Rbpms2 (RNA-binding protein with multiple splicing 2) in Mus musculus [Q8VC52]

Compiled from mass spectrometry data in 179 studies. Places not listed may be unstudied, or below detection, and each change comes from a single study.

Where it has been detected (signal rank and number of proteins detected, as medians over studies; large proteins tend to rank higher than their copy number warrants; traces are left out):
germinal vesicle oocytes; rank 200 of 3800 (2 studies, 150 to 260)
oocytes; rank 310 of 2000 (7 studies, 91 to 700)
full-grown oocytes; rank 790 of 3200 (2 studies, 260 to 1300)
CGR8 cells; rank 1200 of 6000 (1 study)
metaphase II oocytes; rank 640 of 1600 (1 study)
pluripotent stem cells; rank 1400 of 7000 (1 study)
embryonic stem cells; rank 1300 of 5000 (24 studies, middle half 1000 to 1600)
kidney tubules; rank 1500 of 6100 (2 studies, 990 to 2100)
embryo; rank 1500 of 5400 (2 studies, 900 to 2200)
MII oocytes; rank 1300 of 3800 (4 studies, 200 to 2000)
blastocyst; rank 1400 of 4300 (4 studies, 1200 to 1800)
gastruloids; rank 1600 of 5000 (1 study)
neural stem cells; rank 1300 of 3100 (1 study)
primary myoblasts; rank 1900 of 5000 (2 studies, 1700 to 2100)
hepatocytes; rank 1900 of 4900 (4 studies, 990 to 4800)
oocytes and preimplantation embryos; rank 1500 of 2600 (1 study)
gonadal adipose tissue; rank 2300 of 6400 (1 study)
1-cell embryo; rank 1300 of 2000 (2 studies, 910 to 1700)
hematopoietic progenitor cells; rank 2400 of 6600 (1 study)
large intestine; rank 2500 of 7300 (1 study)
renal proximal tubule cells; rank 1400 of 2000 (1 study)
spermatocytes; rank 2700 of 7000 (1 study)
morula; rank 2200 of 4300 (2 studies, 1200 to 3100)
mini-oocytes; rank 2600 of 6000 (1 study)
liver; rank 2400 of 5400 (51 studies, middle half 2000 to 2700)
embryonic fibroblasts; rank 2800 of 6900 (12 studies, middle half 2400 to 3100)
colon; rank 3400 of 8800 (3 studies, 3300 to 5500)
Pfa1 embryonic fibroblasts; rank 1900 of 2800 (1 study)
adipose tissue; rank 3000 of 6500 (1 study)
aorta; rank 2500 of 4400 (3 studies, 2500 to 2700)
brown adipose tissue; rank 2800 of 5400 (4 studies, 2800 to 4000)
kidney; rank 2900 of 6000 (11 studies, middle half 2200 to 3700)
glomerulus; rank 3400 of 7200 (2 studies, 3100 to 3700)
Y1 cells; rank 2300 of 3400 (1 study)
subcutaneous white adipose tissue; rank 3100 of 5900 (2 studies, 2700 to 3500)
bone marrow; rank 3600 of 7600 (2 studies, 2000 to 5200)
Hepa 1-6 cells; rank 3300 of 6100 (2 studies, 2300 to 4200)
cardiac outflow tract; rank 3300 of 6200 (1 study)
heart; rank 2900 of 4900 (8 studies, middle half 2300 to 3400)
right ventricle; rank 2900 of 4800 (2 studies, 2800 to 3000)
left ventricle; rank 3100 of 4800 (3 studies, 3100 to 3200)
visceral adipose tissue; rank 3700 of 6300 (2 studies, 1600 to 5700)
ovary; rank 3900 of 6900 (2 studies, 3600 to 4100)
lung; rank 3900 of 6600 (4 studies, 2100 to 6000)
left atrium; rank 3600 of 5500 (1 study)
head; rank 3700 of 5800 (1 study)
stomach; rank 4300 of 7700 (3 studies, 2800 to 5100)
LLC cells; rank 3700 of 5500 (1 study)
small cell lung cancer cells; rank 3800 of 5700 (1 study)
retina; rank 4100 of 6700 (4 studies, 3700 to 4300)
right atrium; rank 3700 of 5500 (1 study)
astrocytes; rank 4000 of 6200 (1 study)
glomeruli; rank 5200 of 9700 (1 study)
fibroblasts; rank 4800 of 7900 (1 study)
spleen; rank 5000 of 8400 (4 studies, 2000 to 5800)
anterior presomitic mesoderm; rank 5000 of 7500 (1 study)
spermatogonia; rank 4900 of 7300 (1 study)
testis; rank 5800 of 9600 (2 studies, 4600 to 6900)
intestine; rank 5200 of 7800 (2 studies, 4900 to 5600)
somites; rank 5100 of 7500 (1 study)
posterior presomitic mesoderm; rank 5400 of 7800 (1 study)
subcutaneous adipose tissue; rank 5800 of 8700 (1 study)
brain; rank 7400 of 11000 (1 study)

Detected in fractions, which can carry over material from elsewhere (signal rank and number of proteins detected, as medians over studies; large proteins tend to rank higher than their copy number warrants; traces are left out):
liver, nuclear extract; rank 370 of 6500 (1 study)
kidney, nuclear extract; rank 400 of 7200 (1 study)
pluripotent stem cells, chromatin; rank 580 of 5600 (1 study)
liver, nucleus; rank 460 of 2800 (1 study)
stem cells, chromatin; rank 700 of 4300 (1 study)
liver, pericentric heterochromatin; rank 550 of 2100 (1 study)
embryonic stem cells, chromatin; rank 860 of 3200 (5 studies, 220 to 1100)
embryonic stem cells, nucleus; rank 1000 of 4200 (3 studies, 830 to 1000)
epiblast stem cells, chromatin; rank 990 of 4000 (1 study)
embryonic stem cells, nuclear extract; rank 1100 of 3800 (1 study)

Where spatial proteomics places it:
nucleus, non-chromatin; E14TG2a cells
nucleus; liver

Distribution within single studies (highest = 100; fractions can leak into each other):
germinal vesicle oocytes 100, metaphase II oocytes 11, blastocyst 6, 1-cell embryo 5
MII oocytes 100, late 1-cell embryo 53, late 2-cell embryo 10
blastocyst 100, MII oocytes 74, morula 38, late 1-cell embryo 26, down to late 2-cell embryo 9
liver 100, kidney 85, brain 18
kidney 100, liver 83, bone marrow 45, spleen 45, down to small intestine 13

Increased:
mouse oocytes and preimplantation embryos; 8-cell embryo vs 4-cell embryo: 2.1× (n=3)
single pre-implantation mouse embryos; L-carnitine vs none, both under mTOR inhibitor for 2 days: 1.6× (n=5)
single pre-implantation mouse embryos; FOXO inhibitor vs none, both under mTOR inhibitor for 5 days: 1.9× (n=4)
cultured early preimplantation embryos of mice; cycloheximide (12 h) vs untreated (12 h): 8.9× (n=2)
cultured early preimplantation embryos of mice; MG132 (9 h) vs untreated (9 h): 3.3× (n=2)
mouse embryonic stem cells (E14TG2a) differentiated towards epiblast-like cells; 48 h of epiblast-like cell induction vs untreated: 1.7× (n=4)
mouse embryonic stem cells (E14TG2a) differentiated towards epiblast-like cells; 72 h of epiblast-like cell induction vs untreated: 1.7× (n=4)
chromatin purified by SPACE from 46C mouse embryonic stem cells; 2i + LIF medium vs serum + LIF medium: 1.7× (n=2)
epiblast-like cells differentiated for 48 h from mouse J1 embryonic stem cells vs naive mouse J1 embryonic stem cells cultured in 2i/LIF; epiblast-like cells (48 h differentiation) vs naive embryonic stem cells, both wild type: 1.9× (n=3)
mouse embryonic stem cell-derived gastruloids; 48 h vs 0 h: 1.8× (n=3)
mouse embryonic stem cell-derived gastruloids; 72 h vs 0 h: 1.5× (n=3)
kidney of C57BL/6J mice; 4 weeks vs 1 week of age: 2.1× (n=10)
cytoplasmic fraction of livers from 3-month-old C57BL/6 mice; p62 S351A knock-in vs p62 wild type, both with hepatocyte Atg7 knockout: 2×
cytoplasmic fraction of livers from 3-month-old C57BL/6 mice; p62 T352A knock-in vs p62 wild type, both with hepatocyte Atg7 knockout: 2.6×
cultured primary mouse mast cells; IL-4 and IL-33 vs untreated: quantified only in IL-4 + IL-33 (n=4)
mouse oocytes and preimplantation embryos; morula vs 8-cell embryo: 1.7× (n=3)
neural stem cells differentiated in culture from mouse E14 embryonic stem cells; Mettl9 knockout vs wild type: 1.5× (n=3)
oocytes isolated from mouse ovaries; postnatal day 5 vs day 2: 4.5× (n=6)
sorted male germ cells from mouse testis; early diplotene vs late pachytene spermatocytes: quantified only in Early diplotene (n=3)

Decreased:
blastocysts from C57BL/6J female x PWK/PhJ male mice, cultured in vitro from 8-cell embryos vs full-grown oocytes of C57BL/6J female mice; blastocyst vs full-grown oocyte: 9.8× (n=2)
FACS-sorted blood progenitor cells from mice; GATA-2 -77 enhancer mutant vs wild type: 2.7× (n=3)
interscapular brown adipose tissue of mice; high-fat diet vs normal chow diet: 1.5× (n=4)
decellularized extracellular matrix of colon from mice; DSS colitis day 10 vs healthy: 2.2× (n=5)
cultured early preimplantation embryos of mice; untreated culture for 12 h vs 0 h: 9.4× (n=2)
mouse embryonic stem cell-derived gastruloids; 120 h vs 0 h: 1.8× (n=3)
mouse embryonic stem cell-derived gastruloids; 96 h vs 0 h: 1.7× (n=3)
mouse oocytes and preimplantation embryos; late 1-cell embryo vs MII oocyte: 2.9× (n=3)
late 2-cell embryos of B6D2F1 mice vs late 1-cell embryos of B6D2F1 mice; late 2-cell embryos vs late 1-cell embryos: 5.3× (n=2)
mouse oocytes and preimplantation embryos; late 2-cell embryo vs late 1-cell embryo: 2.9× (n=3)
left ventricle of male C57BL/6J mice; old (20 months) vs young (3 months): 1.6× (n=5)
Lin-negative leukemia stem cells sorted from spleens of leukemic mice; Slc6a6 (TauT) knockout vs wild type: 2.8× (n=5)
liver of male C57BL/6 mice; CCl4 vs olive oil control: 1.4× (n=3)
liver of mice; liver-specific Lonp1 knockout vs wild type: 1.6× (n=3)
cytoplasmic fraction of livers from 3-month-old C57BL/6 mice; hepatocyte-specific Atg7 knockout vs control: 2.4×
mouse oocytes and pre-implantation embryos, zona pellucida removed; MII oocyte vs GV oocyte: 8.8× (n=2)
oocyte-like cells (mini-oocytes) induced in culture from mouse embryonic stem cells vs fully grown oocytes collected from ovaries of mice; 4F mini-oocytes (day 21) vs in vivo fully grown oocytes: 2.9× (n=3)
oocyte-like cells (mini-oocytes) induced in culture from mouse embryonic stem cells vs fully grown oocytes collected from ovaries of mice; 8F mini-oocytes (day 21) vs in vivo fully grown oocytes: 1.8× (n=3)
primary myoblasts isolated from mouse gastrocnemius muscle and expanded in culture; ERK inhibitor (24 h) vs DMSO: 3.2× (n=3)
sorted male germ cells from mouse testis; early pachytene vs zygotene spermatocytes: 8.3× (n=3)

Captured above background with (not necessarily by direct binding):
control-antibody and anti-ESRRB chromatin immunoprecipitates from crosslinked mouse E14 embryonic stem cells; anti-ESRRB IP vs control antibody IP, asynchronous cells: quantified only in Asyn ESRRB IP (n=3)
EU-RNA click-chemistry pull-downs from mouse embryonic stem cells; EU-labelled vs no-EU control, 6 h of NANOG degradation: quantified only in EU 6 h (n=3)
anti-KLF5 and control IgG immunoprecipitations from mouse E14 embryonic stem cells; KLF5 antibody pull-down vs IgG control: 3.2× (n=3)
GST pull-downs from nuclear extracts of livers of adult male C57BL/6N mice; GST-Zfp697 pull-down vs GST alone: 4.8× (n=3)
anti-FLAG pull-downs from nuclear extracts of mouse P19 cells expressing Trnp1; FLAG-Trnp1 pull-down vs untagged Trnp1 control: 2.5× (n=3)

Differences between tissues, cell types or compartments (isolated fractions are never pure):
FACS-sorted cells from mouse embryonic stem cell-derived gastruloids; BFP-positive vs reporter-negative cells: 2.9× higher (n=3)
Mus musculus; kidney vs brain: 4.6× higher (n=2)
Mus musculus; liver vs brain: 5.4× higher (n=2)
Mus musculus nuclear extract; lung vs liver, ZT7: 9.6× lower (n=3)
Mus musculus nuclear extract; lung vs liver, ZT10: 5.1× lower (n=3)

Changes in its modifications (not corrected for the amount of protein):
S18 phosphorylation (Q8VC52): mouse 3T3-L1 adipocytes differentiated in culture; TNF vs untreated, both insulin-stimulated: 1.8× lower (n=4)
S18 phosphorylation (Q8VC52): ULK1/ULK2 double knockout mouse embryonic fibroblasts; HBSS starvation (1 h) vs fed DMEM, in ULK1-re-expressing cells: 1.8× higher (n=5)
S18 phosphorylation (Q8VC52): liver of mice; long-acting glucagon analogue vs vehicle, chow diet: 2.4× lower (n=4)